## Bos taurus OVGP1 – Oviduct-specific glycoprotein

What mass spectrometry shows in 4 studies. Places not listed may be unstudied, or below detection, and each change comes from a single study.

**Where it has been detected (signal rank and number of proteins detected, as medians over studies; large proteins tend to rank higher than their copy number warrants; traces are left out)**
  8-12 cell embryo  #35 of 1600 (1 study)
  4-6 cell embryo  #260 of 1600 (1 study)
  blastocyst  #300 of 2200 (2 studies, 120 to 480)

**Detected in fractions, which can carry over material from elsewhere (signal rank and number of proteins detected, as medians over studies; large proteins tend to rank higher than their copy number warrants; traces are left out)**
  oviduct, decellularized extracellular matrix  #140 of 2500 (1 study)

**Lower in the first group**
  pools of 4 in vivo-developed embryos from Holstein donor cows | blastocyst vs 8-12 cell stage | 2.1-fold (n=4)